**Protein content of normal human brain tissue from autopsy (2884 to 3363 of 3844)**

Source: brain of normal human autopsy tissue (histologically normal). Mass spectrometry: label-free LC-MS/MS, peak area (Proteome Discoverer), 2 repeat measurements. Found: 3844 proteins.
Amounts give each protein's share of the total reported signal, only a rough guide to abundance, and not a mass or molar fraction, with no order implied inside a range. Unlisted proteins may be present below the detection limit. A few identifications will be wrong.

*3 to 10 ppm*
AAMDC [Q9H7C9]; AARSD1 [Q9BTE6]; ABCA12 [Q86UK0]; ABCA2 [Q9BZC7]; ABCD3 [P28288]; ABCE1 [P61221]; ACADS [P16219]; ACOT8 [O14734]; ACOX1 [Q15067]; ACP2 [P11117]; ACSF2 [Q96CM8].
ACSS2 [Q9NR19]; ADCY2 [Q08462]; ADGRB2 [O60241]; ADGRG1 [Q9Y653]; ADHFE1 [Q8IWW8]; ADRM1 [Q16186]; AGO1 [Q9UL18]; AGO2 [Q9UKV8]; AGO3 [Q9H9G7]; AGO4 [Q9HCK5]; AGTPBP1 [Q9UPW5].
AIF1L [Q9BQI0]; AIFM3 [Q96NN9]; AJM1 [C9J069]; AKAP10 [O43572]; AKT3 [Q9Y243]; AMBP [P02760]; ANKMY2 [Q8IV38]; ANXA3 [P12429]; API5 [Q9BZZ5]; ARAF [P10398]; ARHGAP32 [A7KAX9].
ARHGAP5 [Q13017]; ARHGEF11 [O15085]; ARMC8 [Q8IUR7]; ARR3 [P36575]; ASAP2 [O43150]; ASPHD2 [Q6ICH7]; ASPSCR1 [Q9BZE9]; ATE1 [O95260]; ATL3 [Q6DD88]; BABAM1 [Q9NWV8]; BCKDK [O14874].
BLTP1 [Q2LD37]; BMPR2 [Q13873]; BSCL2 [Q96G97]; BZW1 [Q7L1Q6]; BZW2 [Q9Y6E2]; C19orf12 [Q9NSK7]; C1QC [P02747]; C1QL3 [Q5VWW1]; CACNA1A [O00555]; CACNA1B [Q00975]; CACNA1E [Q15878].
CALCOCO1 [Q9P1Z2]; CAMSAP1 [Q5T5Y3]; CAMSAP2 [Q08AD1]; CAPN5 [O15484]; CARMIL1 [Q5VZK9]; CASTOR2 [A6NHX0]; CBL [P22681]; CBLB [Q13191]; CCM2 [Q9BSQ5]; CCZ1B [P86790]; CD38 [P28907].
CD55 [P08174]; CDC42BPA [Q5VT25]; CELF4 [Q9BZC1]; CFAP20 [Q9Y6A4]; CFH [P08603]; CHKB [Q9Y259]; CHMP7 [Q8WUX9]; CIAO1 [O76071]; CIAO2B [Q9Y3D0]; CLGN [O14967]; CLPB [Q9H078].
CMC4 [P56277]; CNBP [P62633]; CNDP1 [Q96KN2]; CNK3/IPCEF1 [G9CGD6]; CNNM2 [Q9H8M5]; CNNM4 [Q6P4Q7]; CNOT1 [A5YKK6]; CNOT9 [Q92600]; CNTNAP3 [Q9BZ76]; CNTNAP4 [Q9C0A0]; CNTNAP5 [Q8WYK1].
COQ10A [Q96MF6]; COQ10B [Q9H8M1]; COQ3 [Q9NZJ6]; CPLX1 [O14810]; CPT1A [P50416]; CRACDL [Q6NV74]; CSNK1A1 [P48729]; CSNK1E [P49674]; CTPS1 [P17812]; CTSA [P10619]; CYLD [Q9NQC7].
DAAM1 [Q9Y4D1]; DAAM2 [Q86T65]; DAG1 [Q14118]; DARS2 [Q6PI48]; DAZAP1 [Q96EP5]; DCTN5 [Q9BTE1]; DDX19A [Q9NUU7]; DDX19B [Q9UMR2]; DENND10 [Q8TCE6]; DFFA [O00273]; DGKA [P23743].
DGKZ [Q13574]; DHX29 [Q7Z478]; DHX30 [Q7L2E3]; DHX36 [Q9H2U1]; DLGAP4 [Q9Y2H0]; DNAJB6 [O75190]; DNPEP [Q9ULA0]; DOHH [Q9BU89]; DPM1 [O60762]; DPP7 [Q9UHL4]; DPP8 [Q6V1X1].
DPP9 [Q86TI2]; DPY19L1 [Q2PZI1]; DRG2 [P55039]; DYNLT1 [P63172]; ECPAS [Q5VYK3]; EFEMP1 [Q12805]; EFR3A [Q14156]; EHBP1 [Q8NDI1]; EIF2A [Q9BY44]; EIF2B1 [Q14232]; EIF2B2 [P49770].
EIF3B [P55884]; EIF3I [Q13347]; ELMO1 [Q92556]; ELMO2 [Q96JJ3]; ELP1 [O95163]; ENSA [O43768]; ENTPD2 [Q9Y5L3]; EPHB6 [O15197]; EPHX4 [Q8IUS5]; ETF1 [P62495]; EVL [Q9UI08].
EXOC1 [Q9NV70]; EXOC3 [O60645]; EXOC6 [Q8TAG9]; EXOC6B [Q9Y2D4]; F13A1 [P00488]; FAIM2 [Q9BWQ8]; FAM107B [Q9H098]; FAM131B [Q86XD5]; FAM169A [Q9Y6X4]; FAM78A [Q5JUQ0]; FBLL1 [A6NHQ2].
FBXL18 [Q96ME1]; FBXL20 [Q96IG2]; FBXO3 [Q9UK99]; FERMT1 [Q9BQL6]; FERMT2 [Q96AC1]; FLII [Q13045]; FMNL1 [O95466]; FNTA [P49354]; FTO [Q9C0B1]; FUNDC2 [Q9BWH2]; G3BP1 [Q13283].
GABARAP [O95166]; GABRB3 [P28472]; GALM [Q96C23]; GARNL3 [Q5VVW2]; GBA1 [P04062]; GBA2 [Q9HCG7]; GCN1 [Q92616]; GDPGP1 [Q6ZNW5]; GFM1 [Q96RP9]; GGA1 [Q9UJY5]; GGA3 [Q9NZ52].
GGPS1 [O95749]; GGT5 [P36269]; GLB1 [P16278]; GLMN [Q92990]; GLRX3 [O76003]; GOLGA3 [Q08378]; GPSM1 [Q86YR5]; GRIN2A [Q12879]; GRM1 [Q13255]; GSTZ1 [O43708]; GUCY1A1 [Q02108].
HABP4 [Q5JVS0]; HCN1 [O60741]; HDAC11 [Q96DB2]; HIP1 [O00291]; HMBS [P08397]; HMGN2 [P05204]; HOPX [Q9BPY8]; HSPBP1 [Q9NZL4]; IDE [P14735]; IFIT5 [Q13325]; IFT27 [Q9BW83].
IGBP1 [P78318]; ILK [Q13418]; INPP4B [O15327]; IPO9 [Q96P70]; JMJD7 [P0C870]; JSRP1 [Q96MG2]; KCNJ10 [P78508]; KCTD8 [Q6ZWB6]; KIF3B [O15066]; KLK6 [Q92876]; KNDC1 [Q76NI1].
LACTB2 [Q53H82]; LAMB2 [P55268]; LARP1 [Q6PKG0]; LARP1B [Q659C4]; LIPA [P38571]; LMTK2 [Q8IWU2]; LMTK3 [Q96Q04]; LRPAP1 [P30533]; LRRC20 [Q8TCA0]; LRSAM1 [Q6UWE0]; LSM1 [O15116].
LYPLA2 [O95372]; MADD [Q8WXG6]; MAGOH [P61326]; MAN2C1 [Q9NTJ4]; MFSD10 [Q14728]; MGRN1 [O60291]; MICU1 [Q9BPX6]; MLKL [Q8NB16]; MMS19 [Q96T76]; MPP1 [Q00013]; MRPL19 [P49406].
MRPL21 [Q7Z2W9]; MRPL49 [Q13405]; MRPS17 [Q9Y2R5]; MRTFA [Q969V6]; MSI2 [Q96DH6]; MTDH [Q86UE4]; MTMR2 [Q13614]; MTMR6 [Q9Y217]; MTSS2 [Q765P7]; MYO1E [Q12965]; NAPEPLD [Q6IQ20].
NAT8L [Q8N9F0]; NCK2 [O43639]; NCLN [Q969V3]; NDUFAF2 [Q8N183]; NDUFAF5 [Q5TEU4]; NDUFAF7 [Q7L592]; NDUFB2 [O95178]; NEDD4 [P46934]; NEMF [O60524]; NEMP1 [O14524]; NGLY1 [Q96IV0].
NHERF2 [Q15599]; NIF3L1 [Q9GZT8]; NLRP6 [P59044]; NTMT1 [Q9BV86]; NTPCR [Q9BSD7]; NUDCD3 [Q8IVD9]; NUDT16 [Q96DE0]; NUDT16L1 [Q9BRJ7]; NUDT9 [Q9BW91]; NUP160 [Q12769]; NUP205 [Q92621].
NUP85 [Q9BW27]; NUTF2 [P61970]; OCIAD2 [Q56VL3]; OPTN [Q96CV9]; OSBPL3 [Q9H4L5]; OSBPL6 [Q9BZF3]; PACS2 [Q86VP3]; PALM2AKAP2 [Q9Y2D5]; PAM [P19021]; PARS2 [Q7L3T8]; PDCD10 [Q9BUL8].
PDE12 [Q6L8Q7]; PDE6D [O43924]; PDLIM5 [Q96HC4]; PDP1 [Q9P0J1]; PEX11B [O96011]; PEX19 [P40855]; PIGK [Q92643]; PIGT [Q969N2]; PIK3CA [P42336]; PITPNC1 [Q9UKF7]; PLBD2 [Q8NHP8].
PLCD3 [Q8N3E9]; PLCG1 [P19174]; PLEKHA5 [Q9HAU0]; PLEKHA6 [Q9Y2H5]; PLXNB2 [O15031]; PLXNC1 [O60486]; PLXND1 [Q9Y4D7]; PNMA1 [Q8ND90]; PNMA8B [Q9ULN7]; POLDIP2 [Q9Y2S7]; PPCS [Q9HAB8].
PPFIA1 [Q13136]; PPM1E [Q8WY54]; PPM1F [P49593]; PPP1R12A [O14974]; PPP3CC [P48454]; PPP6R3 [Q5H9R7]; PRAG1 [Q86YV5]; PRCP [P42785]; PREB [Q9HCU5]; PRKAG2 [Q9UGJ0]; PRPF8 [Q6P2Q9].
PRTFDC1 [Q9NRG1]; PRUNE2 [Q8WUY3]; PSD [A5PKW4]; PSMB7 [Q99436]; PSMD5 [Q16401]; PSPH [P78330]; PTBP2 [Q9UKA9]; PTPMT1 [Q8WUK0]; PTPN9 [P43378]; PTRH2 [Q9Y3E5]; PYURF [Q96I23].
QARS1 [P47897]; RAB11FIP1 [Q6WKZ4]; RAB11FIP5 [Q9BXF6]; RABGEF1 [Q9UJ41]; RABL3 [Q5HYI8]; RALGAPA1 [Q6GYQ0]; RANBP9 [Q96S59]; RANGAP1 [P46060]; RAPGEF4 [Q8WZA2]; RBBP4 [Q09028]; RBBP7 [Q16576].
RBM12B [Q8IXT5]; RBM39 [Q14498]; RBSN [Q9H1K0]; RDH14 [Q9HBH5]; REEP6 [Q96HR9]; RER1 [O15258]; RETREG2 [Q8NC44]; RFTN1 [Q14699]; RFTN2 [Q52LD8]; RGN [Q15493]; RGS20 [O76081].
RGS9 [O75916]; RIC8B [Q9NVN3]; RILPL1 [Q5EBL4]; RIMS1 [Q86UR5]; RNF170 [Q96K19]; RP2 [O75695]; RPL8 [P62917]; RPRD1B [Q9NQG5]; RPS24 [P62847]; RPTOR [Q8N122]; RRAGC [Q9HB90].
RYR3 [Q15413]; S1PR1 [P21453]; SAP18 [O00422]; SCD5 [Q86SK9]; SCFD2 [Q8WU76]; SCRIB [Q14160]; SCRN3 [Q0VDG4]; SCYL2 [Q6P3W7]; SEC13 [P55735]; SEC24B [O95487]; SELENOH [Q8IZQ5].
SEPHS1 [P49903]; SERPING1 [P05155]; SESN1 [Q9Y6P5]; SHISA7 [A6NL88]; SKIC2 [Q15477]; SLC25A10 [Q9UBX3]; SLC25A25 [Q6KCM7]; SLC8A1 [P32418]; SLC9A6 [Q92581]; SLITRK1 [Q96PX8]; SLK [Q9H2G2].
SMARCC1 [Q92922]; SMARCC2 [Q8TAQ2]; SMCR8 [Q8TEV9]; SMU1 [Q2TAY7]; SMYD5 [Q6GMV2]; SNAP29 [O95721]; SNRNP200 [O75643]; SNRNP70 [P08621]; SNRPE [P62304]; SNX17 [Q15036]; SNX32 [Q86XE0].
SORBS2 [O94875]; SORCS2 [Q96PQ0]; SP110 [Q9HB58]; SPAG9 [O60271]; SPCS3 [P61009]; SPG7 [Q9UQ90]; SPHK2 [Q9NRA0]; SPIRE1 [Q08AE8]; SQOR [Q9Y6N5]; SRP54 [P61011]; SRP72 [O76094].
SRPRB [Q9Y5M8]; SSR4 [P51571]; SSRP1 [Q08945]; STAT3 [P40763]; STK11 [Q15831]; STK38L [Q9Y2H1]; STON2 [Q8WXE9]; STRN4 [Q9NRL3]; SUN2 [Q9UH99]; SUPV3L1 [Q8IYB8]; SZRD1 [Q7Z422].
TACC1 [O75410]; TANC2 [Q9HCD6]; TARS3 [A2RTX5]; TBC1D15 [Q8TC07]; TBCC [Q15814]; TBRG4 [Q969Z0]; TDRKH [Q9Y2W6]; TECPR1 [Q7Z6L1]; TGFBRAP1 [Q8WUH2]; THTPA [Q9BU02]; THUMPD1 [Q9NXG2].
TIGAR [Q9NQ88]; TJP1 [Q07157]; TMED8 [Q6PL24]; TMEM121B [Q9BXQ6]; TMEM132A [Q24JP5]; TMLHE [Q9NVH6]; TMX4 [Q9H1E5]; TP53I11 [O14683]; TPGS1 [Q6ZTW0]; TRA2A [Q13595]; TRA2B [P62995].
TRAPPC10 [P48553]; TRAPPC11 [Q7Z392]; TRAPPC3 [O43617]; TRAPPC4 [Q9Y296]; TRAPPC5 [Q8IUR0]; TRAPPC6B [Q86SZ2]; TRAPPC9 [Q96Q05]; TRIM25 [Q14258]; TRIM32 [Q13049]; TRIM46 [Q7Z4K8]; TRMT10C [Q7L0Y3].
TSC1 [Q92574]; TTC9 [Q92623]; TTC9B [Q8N6N2]; TTC9C [Q8N5M4]; TTYH2 [Q9BSA4]; TUBG1 [P23258]; TUBGCP2 [Q9BSJ2]; U2AF1 [Q01081]; UBAP1 [Q9NZ09]; UBE2H [P62256]; UNC13C [Q8NB66].
USP11 [P51784]; USP15 [Q9Y4E8]; USP24 [Q9UPU5]; USP4 [Q13107]; USP47 [Q96K76]; USP8 [P40818]; UVRAG [Q9P2Y5]; VCPIP1 [Q96JH7]; VPS16 [Q9H269]; VPS18 [Q9P253]; VPS25 [Q9BRG1].
VPS33A [Q96AX1]; VPS35L [Q7Z3J2]; VPS39 [Q96JC1]; VPS52 [Q8N1B4]; VPS8 [Q8N3P4]; WASF3 [Q9UPY6]; WASHC2A [Q641Q2]; WASHC2C [Q9Y4E1]; WDR48 [Q8TAF3]; WDR54 [Q9H977]; WDR77 [Q9BQA1].
WDR91 [A4D1P6]; WIPF2 [Q8TF74]; WNK1 [Q9H4A3]; WNK2 [Q9Y3S1]; ZFAND2B [Q8WV99]; ZFR [Q96KR1]; ZRANB3 [Q5FWF4].